SMAD2 – Mothers against decapentaplegic homolog, Chlorocebus sabaeus

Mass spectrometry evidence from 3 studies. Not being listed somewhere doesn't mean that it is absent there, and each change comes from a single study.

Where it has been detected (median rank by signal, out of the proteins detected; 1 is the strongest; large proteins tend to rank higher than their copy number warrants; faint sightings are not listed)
* Vero E6 cells	no. 2200 of 5100 (2 studies, 910 to 3400)
* COS-7 cells	no. 3100 of 7900 (1 study)
* Vero E6 cells (Chlorocebus sabaeus with Severe acute respiratory syndrome coronavirus 2)	no. 2900 of 5200 (2 studies, 2400 to 3300)